**Clostridioides difficile UDP-glucose 4-epimerase (galE)**

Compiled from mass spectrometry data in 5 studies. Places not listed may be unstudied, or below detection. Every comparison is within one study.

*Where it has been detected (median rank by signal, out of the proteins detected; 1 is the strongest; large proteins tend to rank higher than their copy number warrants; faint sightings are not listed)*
  cultured cells (Clostridioides difficile with Agathobacter rectalis)	#180 of 1700 (1 study)
  cultured cells	#260 of 1600 (3 studies, 230 to 340)
  spores	#390 of 1100 (1 study)

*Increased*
  Clostridioides difficile 630 grown anaerobically in mGAM medium; co-culture with Agathobacter rectalis vs mono-culture: 1.5× (n=4)

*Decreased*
  spores of Clostridioides difficile 630 vs vegetative cells of Clostridioides difficile 630 grown in culture; spores vs vegetative cells: 1.6× (n=3)